## Proteome of a control-transduced patient-derived human neuroblastoma cell line (hNB) [1-267 of 802]

These are whole-cell RIPA lysates of a human neuroblastoma cell line that was established from a non-MYCN-amplified tumour metastasis and does not naturally make LGALS3BP (galectin-3-binding protein). The cells carry a control lentiviral construct and were grown in RPMI with serum under continuous puromycin selection. They serve as the LGALS3BP-negative reference for a matched line engineered to re-express this secreted glycoprotein, which is thought to shape the tumour microenvironment through extracellular vesicles.

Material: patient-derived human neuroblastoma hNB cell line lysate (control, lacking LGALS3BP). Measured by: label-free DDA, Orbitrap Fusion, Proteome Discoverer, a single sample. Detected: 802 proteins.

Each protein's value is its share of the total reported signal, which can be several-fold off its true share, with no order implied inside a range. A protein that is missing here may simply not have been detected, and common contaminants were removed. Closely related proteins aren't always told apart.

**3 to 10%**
gene	protein_name
HSPA5	Endoplasmic reticulum chaperone BiP

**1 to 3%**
gene	protein_name
AHNAK	Neuroblast differentiation-associated protein AHNAK
ANXA1	Annexin A1
CALM3	Calmodulin-3
EEF1A1	Elongation factor 1-alpha 1
H1-3	Histone H1.3
H2AC25	Histone H2A type 3
H2BC18	Histone H2B type 2-F
H4C1	Histone H4
HSP90AB1	Heat shock protein HSP 90-beta
HSPA8	Heat shock cognate 71 kDa protein
P4HB	Protein disulfide-isomerase
PGAM1	Phosphoglycerate mutase 1
TUBA1B	Tubulin alpha-1B chain
TUBB	Tubulin beta chain
VIM	Vimentin
YWHAE	14-3-3 protein epsilon
YWHAZ	14-3-3 protein zeta/delta

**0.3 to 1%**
gene_name	name
ACTN4	Alpha-actinin-4
ALDOC	Fructose-bisphosphate aldolase C
ANXA2	Annexin A2
ARHGDIA	Rho GDP-dissociation inhibitor 1
CALR	Calreticulin
CALU	Calumenin
CFL1	Cofilin-1
DPYSL2	Dihydropyrimidinase-related protein 2
EEF2	Elongation factor 2
ENO1	Alpha-enolase
ENO2	Gamma-enolase
FLNA	Filamin-A
GAPDH	Glyceraldehyde-3-phosphate dehydrogenase
HMGB1	High mobility group protein B1
HNRNPK	Heterogeneous nuclear ribonucleoprotein K
HSP90AA1	Heat shock protein HSP 90-alpha
HSP90B1	Endoplasmin
HSPD1	60 kDa heat shock protein, mitochondrial
ITGB1	Integrin beta-1
LDHA	L-lactate dehydrogenase A chain
LGALS1	Galectin-1
LMNA	Prelamin-A/C
MDH2	Malate dehydrogenase, mitochondrial
MSN	Moesin
MYH9	Myosin-9
MYL12B	Myosin regulatory light chain 12B
MYL6	Myosin light polypeptide 6
NME1	Nucleoside diphosphate kinase A
PDIA3	Protein disulfide-isomerase A3
PDIA6	Protein disulfide-isomerase A6
PGK1	Phosphoglycerate kinase 1
PKM	Pyruvate kinase PKM
RHOA	Transforming protein RhoA
RPS19	Small ribosomal subunit protein eS19
RPS25	Small ribosomal subunit protein eS25
RPSA	Small ribosomal subunit protein uS2
S100A6	Protein S100-A6
STIP1	Stress-induced-phosphoprotein 1
STMN1	Stathmin
TAGLN2	Transgelin-2
TFG	Protein TFG
TPI1	Triosephosphate isomerase
TPM1	Tropomyosin alpha-1 chain
UBA52	Ubiquitin-ribosomal protein eL40 fusion protein
VCL	Vinculin
VCP	Transitional endoplasmic reticulum ATPase
VDAC1	Non-selective voltage-gated ion channel VDAC1
YWHAQ	14-3-3 protein theta

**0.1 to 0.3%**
symbol	protein
ACTN1	Alpha-actinin-1
AKR1B10	Aldo-keto reductase family 1 member B10
AKR1B15	Aldo-keto reductase family 1 member B15
ANXA6	Annexin A6
ATP5F1A	ATP synthase F(1) complex subunit alpha, mitochondrial
ATP5F1B	ATP synthase F(1) complex subunit beta, mitochondrial
CALD1	Caldesmon
CANX	Calnexin
CCT3	T-complex protein 1 subunit gamma
CCT8	T-complex protein 1 subunit theta
CDC42	Cell division control protein 42 homolog
CKB	Creatine kinase B-type
CLIC1	Chloride intracellular channel protein 1
CLIC4	Chloride intracellular channel protein 4
CNN2	Calponin-2
CNN3	Calponin-3
CS	Citrate synthase, mitochondrial
CSPG4	Chondroitin sulfate proteoglycan 4
DDAH1	N(G),N(G)-dimethylarginine dimethylaminohydrolase 1
DDOST	Dolichyl-diphosphooligosaccharide--protein glycosyltransferase 48 kDa subunit
DPYSL3	Dihydropyrimidinase-related protein 3
DSP	Desmoplakin
EEF1B2	Elongation factor 1-beta
EEF1G	Elongation factor 1-gamma
EIF4A1	Eukaryotic initiation factor 4A-I
EIF5A	Eukaryotic translation initiation factor 5A-1
EZR	Ezrin
FKBP3	Peptidyl-prolyl cis-trans isomerase FKBP3
FLNB	Filamin-B
FUBP1	Far upstream element-binding protein 1
FUS	RNA-binding protein FUS
GLUD1	Glutamate dehydrogenase 1, mitochondrial
H1-0	Histone H1.0
H1-5	Histone H1.5
HDGF	Hepatoma-derived growth factor
HNRNPA1	Heterogeneous nuclear ribonucleoprotein A1
HNRNPA2B1	Heterogeneous nuclear ribonucleoproteins A2/B1
HNRNPA3	Heterogeneous nuclear ribonucleoprotein A3
HNRNPD	Heterogeneous nuclear ribonucleoprotein D0
HNRNPU	Heterogeneous nuclear ribonucleoprotein U
HPRT1	Hypoxanthine-guanine phosphoribosyltransferase
HSPA4	Heat shock 70 kDa protein 4
HSPA9	Stress-70 protein, mitochondrial
HSPE1	10 kDa heat shock protein, mitochondrial
KHSRP	Far upstream element-binding protein 2
LMNB1	Lamin-B1
LRP1	Prolow-density lipoprotein receptor-related protein 1
MARCKS	Myristoylated alanine-rich C-kinase substrate
NACA	Nascent polypeptide-associated complex subunit alpha
NCAM1	Neural cell adhesion molecule 1
NCL	Nucleolin
NPM1	Nucleophosmin
OAT	Ornithine aminotransferase, mitochondrial
PA2G4	Proliferation-associated protein 2G4
PABPC1	Polyadenylate-binding protein 1
PCBP1	Poly(rC)-binding protein 1
PDIA4	Protein disulfide-isomerase A4
PDLIM1	PDZ and LIM domain protein 1
PEBP1	Phosphatidylethanolamine-binding protein 1
PLEC	Plectin
PLOD2	Procollagen-lysine,2-oxoglutarate 5-dioxygenase 2
PPIB	Peptidyl-prolyl cis-trans isomerase B
PRDX4	Peroxiredoxin-4
PSMA6	Proteasome subunit alpha type-6
RAB11B	Ras-related protein Rab-11B
RAB1A	Ras-related protein Rab-1A
RAB6A	Ras-related protein Rab-6A
RAB7A	Ras-related protein Rab-7a
RAC1	Ras-related C3 botulinum toxin substrate 1
RAD23B	UV excision repair protein RAD23 homolog B
RAN	GTP-binding nuclear protein Ran
RANBP1	Ran-specific GTPase-activating protein
RAP1B	Ras-related protein Rap-1b
RPL10A	Large ribosomal subunit protein uL1
RPL12	Large ribosomal subunit protein uL11
RPLP2	Large ribosomal subunit protein P2
RPS10	Small ribosomal subunit protein eS10
RPS12	Small ribosomal subunit protein eS12
RPS17	Small ribosomal subunit protein eS17
RPS18	Small ribosomal subunit protein uS13
RPS28	Small ribosomal subunit protein eS28
RPS3	Small ribosomal subunit protein uS3
RPS3A	Small ribosomal subunit protein eS1
RPS5	Small ribosomal subunit protein uS7
S100A10	Protein S100-A10
S100A11	Protein S100-A11
S100A4	Protein S100-A4
SEPTIN11	Septin-11
SERBP1	SERPINE1 mRNA-binding protein 1
SET	Protein SET
SPTAN1	Spectrin alpha chain, non-erythrocytic 1
ST13	Hsc70-interacting protein
SUMO2	Small ubiquitin-related modifier 2
SYNCRIP	Heterogeneous nuclear ribonucleoprotein Q
TALDO1	Transaldolase
TKT	Transketolase
TLN1	Talin-1
TMSB4X	Thymosin beta-4
TPM3	Tropomyosin alpha-3 chain
TPM4	Tropomyosin alpha-4 chain
TUBB2A	Tubulin beta-2A chain
TUBB4B	Tubulin beta-4B chain
UBA1	Ubiquitin-like modifier-activating enzyme 1
UCHL1	Ubiquitin carboxyl-terminal hydrolase isozyme L1
VAMP3	Vesicle-associated membrane protein 3
VPS28	Vacuolar protein sorting-associated protein 28 homolog
YBX1	Y-box-binding protein 1
YWHAB	14-3-3 protein beta/alpha
YWHAG	14-3-3 protein gamma
YWHAH	14-3-3 protein eta

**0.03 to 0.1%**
gene	protein_name
AARS1	Alanine--tRNA ligase, cytoplasmic
ACO2	Aconitate hydratase, mitochondrial
ADSS2	Adenylosuccinate synthetase isozyme 2
AKR1B1	Aldo-keto reductase family 1 member B1
ALYREF	THO complex subunit 4
ANXA4	Annexin A4
ARF3	ADP-ribosylation factor 3
ATP1A1	Sodium/potassium-transporting ATPase subunit alpha-1
CAP1	Adenylyl cyclase-associated protein 1
CAPRIN1	Caprin-1
CAPZB	F-actin-capping protein subunit beta
CAV1	Caveolin-1
CBX3	Chromobox protein homolog 3
CDV3	Protein CDV3 homolog
CKAP4	Cytoskeleton-associated protein 4
CLTA	Clathrin light chain A
CLTC	Clathrin heavy chain 1
CTTN	Src substrate cortactin
DDB1	DNA damage-binding protein 1
DSTN	Destrin
DYNLL1	Dynein light chain 1, cytoplasmic
EEF1D	Elongation factor 1-delta
ELOB	Elongin-B
ERP29	Endoplasmic reticulum resident protein 29
EWSR1	RNA-binding protein EWS
GANAB	Neutral alpha-glucosidase AB
GARS1	Glycine--tRNA ligase
GDI1	Rab GDP dissociation inhibitor alpha
GDI2	Rab GDP dissociation inhibitor beta
GOT1	Aspartate aminotransferase, cytoplasmic
H2AZ2	Histone H2A.V
HMGB2	High mobility group protein B2
HNRNPF	Heterogeneous nuclear ribonucleoprotein F
IDH1	Isocitrate dehydrogenase [NADP] cytoplasmic
ITGA3	Integrin alpha-3
ITGAV	Integrin alpha-V
LASP1	LIM and SH3 domain protein 1
LRRC59	Leucine-rich repeat-containing protein 59
MAP1B	Microtubule-associated protein 1B
MARCKSL1	MARCKS-related protein
MDH1	Malate dehydrogenase, cytoplasmic
NAP1L1	Nucleosome assembly protein 1-like 1
PDAP1	28 kDa heat- and acid-stable phosphoprotein
PEA15	Astrocytic phosphoprotein PEA-15
PGD	6-phosphogluconate dehydrogenase, decarboxylating
PGM1	Phosphoglucomutase-1
PITPNA	Phosphatidylinositol transfer protein alpha isoform
PPP2CA	Serine/threonine-protein phosphatase 2A catalytic subunit alpha isoform
PSMA1	Proteasome subunit alpha type-1
PSMA3	Proteasome subunit alpha type-3
PSMA4	Proteasome subunit alpha type-4
PSMA5	Proteasome subunit alpha type-5
PSMA7	Proteasome subunit alpha type-7
PSMB1	Proteasome subunit beta type-1
PSMB2	Proteasome subunit beta type-2
PSME1	Proteasome activator complex subunit 1
RAB2A	Ras-related protein Rab-2A
RAB5C	Ras-related protein Rab-5C
RACK1	Small ribosomal subunit protein RACK1
RBBP7	Histone-binding protein RBBP7
RPL23A	Large ribosomal subunit protein uL23
RPL35	Large ribosomal subunit protein uL29
RPL38	Large ribosomal subunit protein eL38
RPL5	Large ribosomal subunit protein uL18
RPL7A	Large ribosomal subunit protein eL8
RPLP0	Large ribosomal subunit protein uL10
RPS13	Small ribosomal subunit protein uS15
RPS2	Small ribosomal subunit protein uS5
RPS20	Small ribosomal subunit protein uS10
RPS4X	Small ribosomal subunit protein eS4, X isoform
RPS6	Small ribosomal subunit protein eS6
RPS8	Small ribosomal subunit protein eS8
RPS9	Small ribosomal subunit protein uS4
SARNP	SAP domain-containing ribonucleoprotein
SEC61B	Protein transport protein Sec61 subunit beta
SEPTIN2	Septin-2
SF1	Splicing factor 1
SH3BGRL3	SH3 domain-binding glutamic acid-rich-like protein 3
SHMT2	Serine hydroxymethyltransferase, mitochondrial
SRSF2	Serine/arginine-rich splicing factor 2
SSR1	Translocon-associated protein subunit alpha
TCEA1	Transcription elongation factor A protein 1
TIAL1	Nucleolysin TIAR
TMED7	Transmembrane emp24 domain-containing protein 7
TMPO	Lamina-associated polypeptide 2, isoforms beta/gamma
TPT1	Translationally-controlled tumor protein
TXNL1	Thioredoxin-like protein 1
UBE2K	Ubiquitin-conjugating enzyme E2 K
USP5	Ubiquitin carboxyl-terminal hydrolase 5
VDAC2	Non-selective voltage-gated ion channel VDAC2
WDR1	WD repeat-containing protein 1

Endoplasmic reticulum chaperones and folding enzymes rank near the top, including BiP, protein disulfide-isomerase, endoplasmin and calreticulin. Alongside them sit core histones, cytoskeletal proteins such as vimentin, tubulins and AHNAK, and glycolytic enzymes. Values are each protein's share of the total signal, not absolute amounts. They come from a single sample of one cell line measured in technical triplicate, not from independent biological replicates.